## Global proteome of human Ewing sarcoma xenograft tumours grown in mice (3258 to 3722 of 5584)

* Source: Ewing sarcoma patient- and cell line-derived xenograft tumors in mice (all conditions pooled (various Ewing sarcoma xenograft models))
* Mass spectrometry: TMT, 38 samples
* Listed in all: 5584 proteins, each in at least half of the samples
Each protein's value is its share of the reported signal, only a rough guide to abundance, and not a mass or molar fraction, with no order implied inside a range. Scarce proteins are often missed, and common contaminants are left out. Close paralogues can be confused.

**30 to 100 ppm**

| symbol | description |
| --- | --- |
| A2M | Alpha-2-macroglobulin |
| AAGAB | Alpha- and gamma-adaptin-binding protein p34 |
| ABHD16A | Phosphatidylserine lipase ABHD16A |
| ABR | Active breakpoint cluster region-related protein |
| ABRACL | Costars family protein ABRACL |
| ACAD8 | Isobutyryl-CoA dehydrogenase, mitochondrial |
| ACADS | Short-chain specific acyl-CoA dehydrogenase, mitochondrial |
| ACSF3 | Malonate--CoA ligase ACSF3, mitochondrial |
| ACSL1 | Long-chain-fatty-acid--CoA ligase 1 |
| ACSS1 | Acetyl-coenzyme A synthetase 2-like, mitochondrial |
| ACSS2 | Acetyl-coenzyme A synthetase, cytoplasmic |
| ACTN2 | Alpha-actinin-2 |
| AEBP1 | Adipocyte enhancer-binding protein 1 |
| AGAP1 | Arf-GAP with GTPase, ANK repeat and PH domain-containing protein 1 |
| AKR1C2 | Aldo-keto reductase family 1 member C2 |
| AKT1 | RAC-alpha serine/threonine-protein kinase |
| ALAD | Delta-aminolevulinic acid dehydratase |
| ALDH1A3 | Retinaldehyde dehydrogenase 3 |
| ALG1 | Chitobiosyldiphosphodolichol beta-mannosyltransferase |
| ALG2 | Alpha-1,3/1,6-mannosyltransferase ALG2 |
| ALG6 | Dolichyl pyrophosphate Man9GlcNAc2 alpha-1,3-glucosyltransferase |
| ANK1 | Ankyrin-1 |
| ARFGAP2 | ADP-ribosylation factor GTPase-activating protein 2 |
| ARFIP1 | Arfaptin-1 |
| ARL2BP | ADP-ribosylation factor-like protein 2-binding protein |
| ARSA | Arylsulfatase A |
| ATG3 | Ubiquitin-like-conjugating enzyme ATG3 |
| ATG5 | Autophagy protein 5 |
| ATP6V1D | V-type proton ATPase subunit D |
| ATP6V1F | V-type proton ATPase subunit F |
| ATPAF2 | ATP synthase mitochondrial F1 complex assembly factor 2 |
| B3GALT6 | Beta-1,3-galactosyltransferase 6 |
| BAZ2A | Bromodomain adjacent to zinc finger domain protein 2A |
| BLOC1S1 | Biogenesis of lysosome-related organelles complex 1 subunit 1 |
| BOD1L1 | Biorientation of chromosomes in cell division protein 1-like 1 |
| BRAP | BRCA1-associated protein |
| BRD3 | Bromodomain-containing protein 3 |
| BRD8 | Bromodomain-containing protein 8 |
| C9orf78 | Splicing factor C9orf78 |
| CASQ1 | Calsequestrin-1 |
| CBL | E3 ubiquitin-protein ligase CBL |
| CCDC97 | Coiled-coil domain-containing protein 97 |
| CCNK | Cyclin-K |
| CCNY | Cyclin-Y |
| CD151 | CD151 antigen |
| CD2AP | CD2-associated protein |
| CD44 | CD44 antigen |
| CD81 | CD81 antigen |
| CDC27 | Cell division cycle protein 27 homolog |
| CDK9 | Cyclin-dependent kinase 9 |
| CDKAL1 | Threonylcarbamoyladenosine tRNA methylthiotransferase |
| CDKN2C | Cyclin-dependent kinase 4 inhibitor C |
| CEP44 | Centrosomal protein of 44 kDa |
| CEP55 | Centrosomal protein of 55 kDa |
| CEP97 | Centrosomal protein of 97 kDa |
| CFB | Complement factor B |
| CHAF1B | Chromatin assembly factor 1 subunit B |
| CHMP2B | Charged multivesicular body protein 2b |
| CHRAC1 | Chromatin accessibility complex protein 1 |
| CHTF18 | Chromosome transmission fidelity protein 18 homolog |
| CIP2A | Protein CIP2A |
| CKAP2 | Cytoskeleton-associated protein 2 |
| CKS1B | Cyclin-dependent kinases regulatory subunit 1 |
| CLCC1 | Chloride channel CLIC-like protein 1 |
| CLIP1 | CAP-Gly domain-containing linker protein 1 |
| CLU | Clusterin |
| CNOT10 | CCR4-NOT transcription complex subunit 10 |
| CNRIP1 | CB1 cannabinoid receptor-interacting protein 1 |
| COL5A1 | Collagen alpha-1(V) chain |
| COMMD1 | COMM domain-containing protein 1 |
| COMMD6 | COMM domain-containing protein 6 |
| COMMD7 | COMM domain-containing protein 7 |
| COPS7B | COP9 signalosome complex subunit 7b |
| COQ5 | 2-methoxy-6-polyprenyl-1,4-benzoquinol methylase, mitochondrial |
| COQ6 | Ubiquinone biosynthesis monooxygenase COQ6, mitochondrial |
| COQ8A | Atypical kinase COQ8A, mitochondrial |
| COX11 | Cytochrome c oxidase assembly protein COX11, mitochondrial |
| COX6B1 | Cytochrome c oxidase subunit 6B1 |
| COX7A2L | Cytochrome c oxidase subunit 7A2-like, mitochondrial |
| CPD | Carboxypeptidase D |
| CRYAB | Alpha-crystallin B chain |
| CTBP2 | C-terminal-binding protein 2 |
| CWC15 | Spliceosome-associated protein CWC15 homolog |
| CXXC1 | CXXC-type zinc finger protein 1 |
| CYP20A1 | Cytochrome P450 20A1 |
| DBR1 | Lariat debranching enzyme |
| DCAF8 | DDB1- and CUL4-associated factor 8 |
| DCP1A | mRNA-decapping enzyme 1A |
| DCTN5 | Dynactin subunit 5 |
| DDX51 | ATP-dependent RNA helicase DDX51 |
| DDX60 | Probable ATP-dependent RNA helicase DDX60 |
| DENND4C | DENN domain-containing protein 4C |
| DHCR7 | 7-dehydrocholesterol reductase |
| DHODH | Dihydroorotate dehydrogenase (quinone), mitochondrial |
| DHRS2 | Dehydrogenase/reductase SDR family member 2, mitochondrial |
| DHRS4 | Dehydrogenase/reductase SDR family member 4 |
| DHX33 | ATP-dependent RNA helicase DHX33 |
| DHX37 | Probable ATP-dependent RNA helicase DHX37 |
| DHX57 | Putative ATP-dependent RNA helicase DHX57 |
| DIAPH3 | Protein diaphanous homolog 3 |
| DIP2B | Disco-interacting protein 2 homolog B |
| DMAP1 | DNA methyltransferase 1-associated protein 1 |
| DNAAF10 | Dynein axonemal assembly factor 10 |
| DNAJB6 | DnaJ homolog subfamily B member 6 |
| DNAJC19 | Mitochondrial import inner membrane translocase subunit TIM14 |
| DNASE2 | Deoxyribonuclease-2-alpha |
| DPH5 | Diphthine methyl ester synthase |
| DPM3 | Dolichol-phosphate mannosyltransferase subunit 3 |
| DUSP3 | Dual specificity protein phosphatase 3 |
| EFEMP2 | EGF-containing fibulin-like extracellular matrix protein 2 |
| EGLN1 | Egl nine homolog 1 |
| EHBP1 | EH domain-binding protein 1 |
| EIF1 | Eukaryotic translation initiation factor 1 |
| EIF1B | Eukaryotic translation initiation factor 1b |
| EIF2D | Eukaryotic translation initiation factor 2D |
| ELP2 | Elongator complex protein 2 |
| EMC8 | ER membrane protein complex subunit 8 |
| ENY2 | Transcription and mRNA export factor ENY2 |
| EPHA4 | Ephrin type-A receptor 4 |
| ERAL1 | GTPase Era, mitochondrial |
| ERGIC3 | Endoplasmic reticulum-Golgi intermediate compartment protein 3 |
| ERI1 | 3'-5' exoribonuclease 1 |
| ERI3 | ERI1 exoribonuclease 3 |
| EXOSC5 | Exosome complex component RRP46 |
| FABP3 | Fatty acid-binding protein, heart |
| FADD | FAS-associated death domain protein |
| FADS1 | Acyl-CoA (8-3)-desaturase |
| FAM120C | Constitutive coactivator of PPAR-gamma-like protein 2 |
| FASTKD5 | FAST kinase domain-containing protein 5, mitochondrial |
| FAT4 | Protocadherin Fat 4 |
| FCF1 | rRNA-processing protein FCF1 homolog |
| FCHO2 | F-BAR domain only protein 2 |
| FKBP11 | Peptidyl-prolyl cis-trans isomerase FKBP11 |
| FKBP15 | FK506-binding protein 15 |
| FKBP9 | Peptidyl-prolyl cis-trans isomerase FKBP9 |
| FLYWCH2 | FLYWCH family member 2 |
| FMNL3 | Formin-like protein 3 |
| FNBP4 | Formin-binding protein 4 |
| FOXRED1 | FAD-dependent oxidoreductase domain-containing protein 1 |
| FRA10AC1 | Protein FRA10AC1 |
| FZD1 | Frizzled-1 |
| GALK2 | N-acetylgalactosamine kinase |
| GALNS | N-acetylgalactosamine-6-sulfatase |
| GAMT | Guanidinoacetate N-methyltransferase |
| GATM | Glycine amidinotransferase, mitochondrial |
| GCSH | Glycine cleavage system H protein, mitochondrial |
| GET4 | Golgi to ER traffic protein 4 homolog |
| GGA1 | ADP-ribosylation factor-binding protein GGA1 |
| GHDC | GH3 domain-containing protein |
| GINS1 | DNA replication complex GINS protein PSF1 |
| GINS4 | DNA replication complex GINS protein SLD5 |
| GIPC1 | PDZ domain-containing protein GIPC1 |
| GLA | Alpha-galactosidase A |
| GLIPR2 | Golgi-associated plant pathogenesis-related protein 1 |
| GLTP | Glycolipid transfer protein |
| GNA13 | Guanine nucleotide-binding protein subunit alpha-13 |
| GNB4 | Guanine nucleotide-binding protein subunit beta-4 |
| GOLGA4 | Golgin subfamily A member 4 |
| GOLGA5 | Golgin subfamily A member 5 |
| GPAA1 | GPI-anchor transamidase component GPAA1 |
| GPD1 | Glycerol-3-phosphate dehydrogenase [NAD(+)], cytoplasmic |
| GPX8 | Probable glutathione peroxidase 8 |
| GSTT2B | Glutathione S-transferase theta-2B |
| GSTZ1 | Maleylacetoacetate isomerase |
| GTF2E1 | General transcription factor IIE subunit 1 |
| GTF2F2 | General transcription factor IIF subunit 2 |
| GUF1 | Translation factor GUF1, mitochondrial |
| HAUS4 | HAUS augmin-like complex subunit 4 |
| HAUS6 | HAUS augmin-like complex subunit 6 |
| HECTD4 | Probable E3 ubiquitin-protein ligase HECTD4 |
| HEXA | Beta-hexosaminidase subunit alpha |
| HGH1 | Protein HGH1 homolog |
| HOOK3 | Protein Hook homolog 3 |
| HPCAL1 | Hippocalcin-like protein 1 |
| HSD17B7 | 3-keto-steroid reductase/17-beta-hydroxysteroid dehydrogenase 7 |
| HSDL1 | Inactive hydroxysteroid dehydrogenase-like protein 1 |
| HSF1 | Heat shock factor protein 1 |
| HSP90AB4P | Putative heat shock protein HSP 90-beta 4 |
| IBA57 | Iron-sulfur cluster assembly factor IBA57, mitochondrial |
| IFT74 | Intraflagellar transport protein 74 homolog |
| IMPACT | Protein IMPACT |
| INPPL1 | Phosphatidylinositol 3,4,5-trisphosphate 5-phosphatase 2 |
| INTS11 | Integrator complex subunit 11 |
| IPO13 | Importin-13 |
| ITGB2 | Integrin beta-2 |
| ITIH4 | Inter-alpha-trypsin inhibitor heavy chain H4 |
| IVNS1ABP | Influenza virus NS1A-binding protein |
| KCMF1 | E3 ubiquitin-protein ligase KCMF1 |
| KIAA1143 | Uncharacterized protein KIAA1143 |
| KIF15 | Kinesin-like protein KIF15 |
| KIF23 | Kinesin-like protein KIF23 |
| KNOP1 | Lysine-rich nucleolar protein 1 |
| LARS2 | Leucine--tRNA ligase, mitochondrial |
| LCMT1 | Leucine carboxyl methyltransferase 1 |
| LDAH | Lipid droplet-associated hydrolase |
| LHPP | Phospholysine phosphohistidine inorganic pyrophosphate phosphatase |
| LMAN2L | VIP36-like protein |
| LRRC41 | Leucine-rich repeat-containing protein 41 |
| LSG1 | Large subunit GTPase 1 homolog |
| LSM1 | U6 snRNA-associated Sm-like protein LSm1 |
| LSM14A | Protein LSM14 homolog A |
| LSM6 | U6 snRNA-associated Sm-like protein LSm6 |
| LYN | Tyrosine-protein kinase Lyn |
| LYPLA2 | Acyl-protein thioesterase 2 |
| MADD | MAP kinase-activating death domain protein |
| MAN1B1 | Endoplasmic reticulum mannosyl-oligosaccharide 1,2-alpha-mannosidase |
| MAN2C1 | Alpha-mannosidase 2C1 |
| MAOA | Amine oxidase [flavin-containing] A |
| MAP3K20 | Mitogen-activated protein kinase kinase kinase 20 |
| MAP3K4 | Mitogen-activated protein kinase kinase kinase 4 |
| MAPK9 | Mitogen-activated protein kinase 9 |
| MCAM | Cell surface glycoprotein MUC18 |
| MCRIP1 | Mapk-regulated corepressor-interacting protein 1 |
| MED10 | Mediator of RNA polymerase II transcription subunit 10 |
| MED17 | Mediator of RNA polymerase II transcription subunit 17 |
| MGMT | Methylated-DNA--protein-cysteine methyltransferase |
| MICALL1 | MICAL-like protein 1 |
| MIX23 | Protein MIX23 |
| MKLN1 | Muskelin |
| MMAA | Methylmalonic aciduria type A protein, mitochondrial |
| MMP14 | Matrix metalloproteinase-14 |
| MOCS3 | Adenylyltransferase and sulfurtransferase MOCS3 |
| MPC2 | Mitochondrial pyruvate carrier 2 |
| MPO | Myeloperoxidase |
| MRFAP1 | MORF4 family-associated protein 1 |
| MRPL2 | Large ribosomal subunit protein uL2m |
| MRPL22 | Large ribosomal subunit protein uL22m |
| MRPL23 | Large ribosomal subunit protein uL23m |
| MRPL27 | Large ribosomal subunit protein bL27m |
| MRPL43 | Large ribosomal subunit protein mL43 |
| MRPL48 | Large ribosomal subunit protein mL48 |
| MRPS14 | Small ribosomal subunit protein uS14m |
| MRPS16 | Small ribosomal subunit protein bS16m |
| MRPS18B | Small ribosomal subunit protein mS40 |
| MRPS26 | Small ribosomal subunit protein mS26 |
| MSRA | Mitochondrial peptide methionine sulfoxide reductase |
| MSTO1 | Protein misato homolog 1 |
| MT-ATP8 | ATP synthase F(0) complex subunit 8 |
| MT1X | Metallothionein-1X |
| MTCH1 | Mitochondrial carrier homolog 1 |
| MVD | Diphosphomevalonate decarboxylase |
| MYBPC2 | Myosin-binding protein C, fast-type |
| MYH2 | Myosin-2 |
| NAA20 | N-alpha-acetyltransferase 20 |
| NAGLU | Alpha-N-acetylglucosaminidase |
| NCK1 | SH2/SH3 adapter protein NCK1 |
| NCSTN | Nicastrin |
| NDRG2 | Protein NDRG2 |
| NDRG3 | Protein NDRG3 |
| NDUFAF3 | NADH dehydrogenase [ubiquinone] 1 alpha subcomplex assembly factor 3 |
| NDUFB11 | NADH dehydrogenase [ubiquinone] 1 beta subcomplex subunit 11, mitochondrial |
| NDUFB8 | NADH dehydrogenase [ubiquinone] 1 beta subcomplex subunit 8, mitochondrial |
| NDUFB9 | NADH dehydrogenase [ubiquinone] 1 beta subcomplex subunit 9 |
| NEB | Nebulin |
| NECAP2 | Adaptin ear-binding coat-associated protein 2 |
| NEFM | Neurofilament medium polypeptide |
| NEK7 | Serine/threonine-protein kinase Nek7 |
| NEMP1 | Nuclear envelope integral membrane protein 1 |
| NFS1 | Cysteine desulfurase |
| NHEJ1 | Non-homologous end-joining factor 1 |
| NHERF2 | Na(+)/H(+) exchange regulatory cofactor NHE-RF2 |
| NKAP | NF-kappa-B-activating protein |
| NME4 | Nucleoside diphosphate kinase, mitochondrial |
| NMRAL1 | NmrA-like family domain-containing protein 1 |
| NPC2 | NPC intracellular cholesterol transporter 2 |
| NPM3 | Nucleoplasmin-3 |
| NSA2 | Ribosome biogenesis protein NSA2 homolog |
| NSUN5 | 28S rRNA (cytosine-C(5))-methyltransferase |
| NUB1 | NEDD8 ultimate buster 1 |
| NUDT16L1 | Tudor-interacting repair regulator protein |
| NUDT3 | Diphosphoinositol polyphosphate phosphohydrolase 1 |
| NUMB | Protein numb homolog |
| NXN | Nucleoredoxin |
| OTUD6B | Deubiquitinase OTUD6B |
| OVCA2 | Esterase OVCA2 |
| OXA1L | Mitochondrial inner membrane protein OXA1L |
| PAIP2 | Polyadenylate-binding protein-interacting protein 2 |
| PAM16 | Mitochondrial import inner membrane translocase subunit TIM16 |
| PBXIP1 | Pre-B-cell leukemia transcription factor-interacting protein 1 |
| PCBD1 | Pterin-4-alpha-carbinolamine dehydratase |
| PCNT | Pericentrin |
| PCYT2 | Ethanolamine-phosphate cytidylyltransferase |
| PDCD2 | Programmed cell death protein 2 |
| PDK3 | [Pyruvate dehydrogenase (acetyl-transferring)] kinase isozyme 3, mitochondrial |
| PDLIM1 | PDZ and LIM domain protein 1 |
| PDXP | Chronophin |
| PEX11B | Peroxisomal membrane protein 11B |
| PIK3R1 | Phosphatidylinositol 3-kinase regulatory subunit alpha |
| PINX1 | PIN2/TERF1-interacting telomerase inhibitor 1 |
| PLBD2 | Putative phospholipase B-like 2 |
| PLK1 | Serine/threonine-protein kinase PLK1 |
| PLS1 | Plastin-1 |
| PLTP | Phospholipid transfer protein |
| PNPLA8 | Calcium-independent phospholipase A2-gamma |
| PNPO | Pyridoxine-5'-phosphate oxidase |
| POFUT2 | GDP-fucose protein O-fucosyltransferase 2 |
| POLD2 | DNA polymerase delta subunit 2 |
| POLE | DNA polymerase epsilon catalytic subunit A |
| POLG2 | DNA polymerase subunit gamma-2 |
| POLR1E | DNA-directed RNA polymerase I subunit RPA49 |
| POM121 | Nuclear envelope pore membrane protein POM 121 |
| PON1 | Serum paraoxonase/arylesterase 1 |
| PON2 | Serum paraoxonase/arylesterase 2 |
| PPM1B | Protein phosphatase 1B |
| PPOX | Protoporphyrinogen oxidase |
| PPP1R1A | Protein phosphatase 1 regulatory subunit 1A |
| PPP6R2 | Serine/threonine-protein phosphatase 6 regulatory subunit 2 |
| PRAME | Melanoma antigen preferentially expressed in tumors |
| PRCC | Proline-rich protein PRCC |
| PRKAB1 | 5'-AMP-activated protein kinase subunit beta-1 |
| PRKACB | cAMP-dependent protein kinase catalytic subunit beta |
| PRMT6 | Protein arginine N-methyltransferase 6 |
| PRORP | Mitochondrial ribonuclease P catalytic subunit |
| PSPH | Phosphoserine phosphatase |
| PTBP2 | Polypyrimidine tract-binding protein 2 |
| PTPMT1 | Phosphatidylglycerophosphatase and protein-tyrosine phosphatase 1 |
| QDPR | Dihydropteridine reductase |
| QNG1 | Queuosine 5'-phosphate N-glycosylase/hydrolase |
| RAB22A | Ras-related protein Rab-22A |
| RAB34 | Ras-related protein Rab-34 |
| RAB35 | Ras-related protein Rab-35 |
| RABEPK | Rab9 effector protein with kelch motifs |
| RABGGTA | Geranylgeranyl transferase type-2 subunit alpha |
| RACGAP1 | Rac GTPase-activating protein 1 |
| RALGAPA1 | Ral GTPase-activating protein subunit alpha-1 |
| RBM15B | Putative RNA-binding protein 15B |
| RBM3 | RNA-binding protein 3 |
| RBM45 | RNA-binding protein 45 |
| RCL1 | RNA 3'-terminal phosphate cyclase-like protein |
| REPS1 | RalBP1-associated Eps domain-containing protein 1 |
| REXO2 | Oligoribonuclease, mitochondrial |
| RIGI | Antiviral innate immune response receptor RIG-I |
| RMND5A | E3 ubiquitin-protein transferase RMND5A |
| RNF113A | E3 ubiquitin-protein ligase RNF113A |
| RNF25 | E3 ubiquitin-protein ligase RNF25 |
| RPE | Ribulose-phosphate 3-epimerase |
| RPP40 | Ribonuclease P protein subunit p40 |
| RPS6KA5 | Ribosomal protein S6 kinase alpha-5 |
| RPTOR | Regulatory-associated protein of mTOR |
| RPUSD2 | Pseudouridylate synthase RPUSD2 |
| RRAGA | Ras-related GTP-binding protein A |
| RREB1 | Ras-responsive element-binding protein 1 |
| RWDD1 | RWD domain-containing protein 1 |
| RXRB | Retinoic acid receptor RXR-beta |
| S100A6 | Protein S100-A6 |
| SAMD4B | Protein Smaug homolog 2 |
| SAP30BP | SAP30-binding protein |
| SBF1 | Myotubularin-related protein 5 |
| SCAMP1 | Secretory carrier-associated membrane protein 1 |
| SCD | Stearoyl-CoA desaturase |
| SCIN | Scinderin |
| SDF4 | 45 kDa calcium-binding protein |
| SDR39U1 | Epimerase family protein SDR39U1 |
| SEC11C | Signal peptidase complex catalytic subunit SEC11C |
| SEL1L | Protein sel-1 homolog 1 |
| SEPTIN8 | Septin-8 |
| SERPINB1 | Leukocyte elastase inhibitor |
| SERPINB5 | Serpin B5 |
| SERPIND1 | Heparin cofactor 2 |
| SERPING1 | Plasma protease C1 inhibitor |
| SFN | 14-3-3 protein sigma |
| SFSWAP | Splicing factor, suppressor of white-apricot homolog |
| SH3BP4 | SH3 domain-binding protein 4 |
| SHC1 | SHC-transforming protein 1 |
| SKP2 | S-phase kinase-associated protein 2 |
| SLC25A10 | Mitochondrial dicarboxylate carrier |
| SLC25A22 | Mitochondrial glutamate carrier 1 |
| SLC27A4 | Long-chain fatty acid transport protein 4 |
| SLC2A1 | Solute carrier family 2, facilitated glucose transporter member 1 |
| SLC35B2 | Adenosine 3'-phospho 5'-phosphosulfate transporter 1 |
| SLFN5 | Schlafen family member 5 |
| SMAD2 | Mothers against decapentaplegic homolog 2 |
| SMAD5 | Mothers against decapentaplegic homolog 5 |
| SMARCD2 | SWI/SNF-related matrix-associated actin-dependent regulator of chromatin subfamily D member 2 |
| SMG8 | Nonsense-mediated mRNA decay factor SMG8 |
| SNAP29 | Synaptosomal-associated protein 29 |
| SNCA | Alpha-synuclein |
| SNX17 | Sorting nexin-17 |
| SNX8 | Sorting nexin-8 |
| SOAT1 | Sterol O-acyltransferase 1 |
| SP1 | Transcription factor Sp1 |
| SPAG7 | Sperm-associated antigen 7 |
| SPC25 | Kinetochore protein Spc25 |
| SPEN | Msx2-interacting protein |
| SPTLC2 | Serine palmitoyltransferase 2 |
| SQOR | Sulfide:quinone oxidoreductase, mitochondrial |
| SRR | Serine racemase |
| STAM2 | Signal transducing adapter molecule 2 |
| STAMBP | STAM-binding protein |
| STAT5B | Signal transducer and activator of transcription 5B |
| STEAP1 | STEAP1 protein |
| STIM1 | Stromal interaction molecule 1 |
| STX12 | Syntaxin-12 |
| STX18 | Syntaxin-18 |
| STX4 | Syntaxin-4 |
| STX5 | Syntaxin-5 |
| STXBP1 | Syntaxin-binding protein 1 |
| SUMO2 | Small ubiquitin-related modifier 2 |
| SURF6 | Surfeit locus protein 6 |
| SUZ12 | Polycomb protein SUZ12 |
| SYNPR | Synaptoporin |
| SYPL1 | Synaptophysin-like protein 1 |
| SYT1 | Synaptotagmin-1 |
| TAF7 | Transcription initiation factor TFIID subunit 7 |
| TAOK1 | Serine/threonine-protein kinase TAO1 |
| TBL2 | Transducin beta-like protein 2 |
| TCEAL3 | Transcription elongation factor A protein-like 3 |
| TMEM214 | Transmembrane protein 214 |
| TMEM87A | Transmembrane protein 87A |
| TMX4 | Thioredoxin-related transmembrane protein 4 |
| TOP3A | DNA topoisomerase 3-alpha |
| TP53I3 | Quinone oxidoreductase PIG3 |
| TP53RK | EKC/KEOPS complex subunit TP53RK |
| TRA2A | Transformer-2 protein homolog alpha |
| TRAPPC8 | Trafficking protein particle complex subunit 8 |
| TRIM24 | Transcription intermediary factor 1-alpha |
| TRIM56 | E3 ubiquitin-protein ligase TRIM56 |
| TRIOBP | TRIO and F-actin-binding protein |
| TRIP10 | Cdc42-interacting protein 4 |
| TRMT2A | tRNA (uracil-5-)-methyltransferase homolog A |
| TSPAN13 | Tetraspanin-13 |
| TSPAN6 | Tetraspanin-6 |
| TSPAN8 | Tetraspanin-8 |
| TTC19 | Tetratricopeptide repeat protein 19, mitochondrial |
| TTC27 | Tetratricopeptide repeat protein 27 |
| TTC5 | Tetratricopeptide repeat protein 5 |
| TUT1 | Speckle targeted PIP5K1A-regulated poly(A) polymerase |
| TXN2 | Thioredoxin, mitochondrial |
| TXNDC9 | Thioredoxin domain-containing protein 9 |
| TYMP | Thymidine phosphorylase |
| UBAP2 | Ubiquitin-associated protein 2 |
| UBE2E1 | Ubiquitin-conjugating enzyme E2 E1 |
| UBE2G1 | Ubiquitin-conjugating enzyme E2 G1 |
| UBE2R2 | Ubiquitin-conjugating enzyme E2 R2 |
| UBR1 | E3 ubiquitin-protein ligase UBR1 |
| UBXN6 | UBX domain-containing protein 6 |
| UFC1 | Ubiquitin-fold modifier-conjugating enzyme 1 |
| UFM1 | Ubiquitin-fold modifier 1 |
| UNC119B | Protein unc-119 homolog B |
| UNK | RING finger protein unkempt homolog |
| USP19 | Ubiquitin carboxyl-terminal hydrolase 19 |
| VGF | Neurosecretory protein VGF |
| VPS16 | Vacuolar protein sorting-associated protein 16 homolog |
| VPS18 | Vacuolar protein sorting-associated protein 18 homolog |
| WARS2 | Tryptophan--tRNA ligase, mitochondrial |
| WASL | Actin nucleation-promoting factor WASL |
| WBP2 | WW domain-binding protein 2 |
| WDR47 | WD repeat-containing protein 47 |
| WDR48 | WD repeat-containing protein 48 |
| WDR91 | WD repeat-containing protein 91 |
| WRN | Bifunctional 3'-5' exonuclease/ATP-dependent helicase WRN |
| XPC | DNA repair protein complementing XP-C cells |
| XPNPEP3 | Xaa-Pro aminopeptidase 3 |
| XRCC4 | DNA repair protein XRCC4 |
| YAP1 | Transcriptional coactivator YAP1 |
| ZC3H7B | Zinc finger CCCH domain-containing protein 7B |
| ZC3HAV1L | Zinc finger CCCH-type antiviral protein 1-like |
| ZC3HC1 | Zinc finger C3HC-type protein 1 |
| ZFC3H1 | Zinc finger C3H1 domain-containing protein |
| ZFP91 | E3 ubiquitin-protein ligase ZFP91 |
| ZNF570 | Zinc finger protein 570 |
| ZNF598 | E3 ubiquitin-protein ligase ZNF598 |
| ZNF622 | Cytoplasmic 60S subunit biogenesis factor ZNF622 |
| ZNF703 | Zinc finger protein 703 |
| ZNHIT2 | Zinc finger HIT domain-containing protein 2 |